Clusterin-associated protein 1 (CLUAP1), Homo sapiens [Q96AJ1]

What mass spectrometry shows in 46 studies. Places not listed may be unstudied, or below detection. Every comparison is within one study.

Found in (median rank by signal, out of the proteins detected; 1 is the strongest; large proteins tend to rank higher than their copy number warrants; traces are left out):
* bronchoalveolar lavage fluid — no. 1200 of 4600 (1 study)
* soleus muscle — no. 2000 of 5800 (1 study)
* nasal epithelium ALI culture — no. 1800 of 4300 (1 study)
* sperm — no. 2000 of 5000 (5 studies, 1400 to 3000)
* nasal epithelium ALI culture (Homo sapiens with Severe acute respiratory syndrome coronavirus 2) — no. 1900 of 4300 (1 study)
* testis — no. 2200 of 5700 (1 study)
* blastocyst — no. 2700 of 5800 (1 study)
* pancreas — no. 3100 of 6200 (1 study)
* honeycomb cyst airway — no. 2400 of 3500 (1 study)
* renal proximal tubular epithelial cells — no. 3700 of 6400 (1 study)
* renal proximal tubular epithelial cells (Homo sapiens with BK polyomavirus) — no. 3700 of 6400 (1 study)
* HAP1 cells — no. 4100 of 7100 (2 studies, 3400 to 4800)
* cultured breast cell line — no. 4100 of 6900 (1 study)
* kidney tubular epithelial cells — no. 5100 of 9200 (1 study)
* HEK293 cells — no. 5400 of 10000 (2 studies, 3500 to 7400)
* MD55A3 cells — no. 4800 of 7700 (1 study)
* valve interstitial cells — no. 4800 of 7600 (1 study)
* articular chondrocytes — no. 5000 of 7200 (1 study)
* HEK293T cells — no. 5800 of 8800 (2 studies, 5000 to 6600)
* SH-SY5Y cells — no. 6100 of 9400 (2 studies, 5800 to 6300)
* embryoid bodies — no. 6200 of 9000 (1 study)

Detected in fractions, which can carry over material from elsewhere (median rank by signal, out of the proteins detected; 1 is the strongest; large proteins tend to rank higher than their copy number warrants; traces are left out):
* ARPE-19 cells, extracellular vesicles — no. 220 of 1700 (1 study)

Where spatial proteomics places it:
* cytosol (UniProt gives cell projection and cilium) — NCI-H2009 cells

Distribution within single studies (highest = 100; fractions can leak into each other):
* T47D cells 100, CAL-51 cells 99, HCC38 cells 87, MDA-MB-157 cells 75, down to BT-20 cells 52
* MOLT-14 cells 100, COG-LL-402h cells 81, MHH-CALL-4 cells 77, RPMI-8402 cells 77, down to REH cells 27

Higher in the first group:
* primary B cells isolated from human peripheral blood and cultured; EBV infection (4 days) vs uninfected: 2.7x (n=3)
* primary B cells isolated from human peripheral blood and cultured; EBV infection (7 days) vs uninfected: 3.4x (n=3)
* primary B cells isolated from human peripheral blood and cultured; EBV infection (14 days) vs uninfected: 3.7x (n=3)
* primary B cells isolated from human peripheral blood and cultured; EBV infection (28 days) vs uninfected: 3x (n=3)
* embryoid bodies differentiated from human H9 embryonic stem cells vs human H9 embryonic stem cells; embryoid body differentiation vs undifferentiated stem cells: 1.5x (n=3)
* human OCI-Ly18 diffuse large B cell lymphoma cells; DOT1L inhibitor plus EZH2 inhibitor vs DMSO: 1.7x (n=4)
* human SH-SY5Y neuroblastoma cells; differentiation for 10 days vs undifferentiated, wild type: 1.6x (n=3)
* human SW1222 colorectal cancer cells; hypoxia vs normoxia, both at pH 7.4: quantified only in hypoxia pH 7.4 (n=3)

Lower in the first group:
* extracellular vesicles isolated from human amniotic fluid; term vs second trimester gestation: 2.1x (n=6)
* human Calu-3 lung adenocarcinoma cells; alpha variant SARS-CoV-2 (7 days) vs not infected: 1.4x (n=3)
* cultured human cells; covalent PIN1 inhibitor CL41 vs DMSO: 1.6x (n=2)
* cultured human cells; covalent PIN1 inhibitor CL71 vs DMSO: 1.5x (n=2)
* human HCT-116 colon cancer cells; CB039 (24 h) vs DMSO: 2.1x (n=4)
* H9 human embryonic stem cells differentiating into induced neurons by NGN2 induction; day 1 vs day 0 of neuronal differentiation: 1.3x (n=2)
* H9 human embryonic stem cells differentiating into induced neurons by NGN2 induction; day 2 vs day 0 of neuronal differentiation: 1.4x (n=2)
* human MD55A3 melanoma cells; IFNγ (250 U/ml, 48 h) vs untreated: 12x (n=2)
* human PSN1 pancreatic cancer cells; JNJ-64619178 plus indisulam (96 h) vs DMSO: 2x (n=8)
* human SW1222 colorectal cancer cells; acidic pH 6.4 vs pH 7.4, both in hypoxia: quantified only in hypoxia pH 7.4 (n=3)

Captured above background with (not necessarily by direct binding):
* anti-FLAG pull-downs from human HEK293T cells; FLAG-TTC30A pull-down vs untagged Cas9 control pull-down: quantified only in FLAG-TTC30A (n=6)
* anti-FLAG pull-downs from human HEK293T cells; FLAG-TTC30B pull-down vs untagged Cas9 control pull-down: quantified only in FLAG-TTC30B (n=6)
* anti-FLAG pull-downs from human HEK293T cells, serum starved for 16 h; FLAG-TTC30A pull-down vs untagged control: quantified only in FLAG-TTC30A (n=6)
* anti-FLAG pull-downs from human HEK293T cells, serum starved for 16 h; FLAG-TTC30B pull-down vs untagged control: quantified only in FLAG-TTC30B (n=6)
* Strep/FLAG-tag pull-downs from human HEK293T cells; LCA5 pull-down vs RAF1 control pull-down, in Cas9 control cells: 3600x (n=4)
* Strep/FLAG-tag pull-downs from human HEK293T cells; IFT88 pull-down vs RAF1 control pull-down, in Cas9 control cells: 60x (n=4)
* Strep/FLAG-tag pull-downs from human HEK293T cells; LCA5 pull-down vs RAF1 control pull-down, in TTC30B knockout cells: quantified only in B-KO LCA5 (n=4)
* anti-His pull-downs from human HEK293T Flp-In T-REx cells after DSP cross-linking and digitonin lysis; AFG3L2 E408Q-His pull-down vs cells without His-tagged bait: 2.5x (n=4)

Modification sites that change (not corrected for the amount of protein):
* S403 phosphorylation (Q96AJ1): human BL-2 Burkitt lymphoma cells; 30 min anti-IgM stimulation vs unstimulated, both with DMSO solvent: 1.5x higher (n=2)
* S409 phosphorylation (Q96AJ1): human BL-2 Burkitt lymphoma cells; 30 min anti-IgM stimulation vs unstimulated, both with DMSO solvent: 1.3x higher (n=2)
* S409 phosphorylation (Q96AJ1): human retinal pigment epithelial cells; okadaic acid vs untreated: 1.4x lower (n=3)
* S409 phosphorylation (Q96AJ1): human pluripotent stem cells differentiating into cerebral organoids; 8 days vs 0 min of differentiation: 1.4x higher (n=4)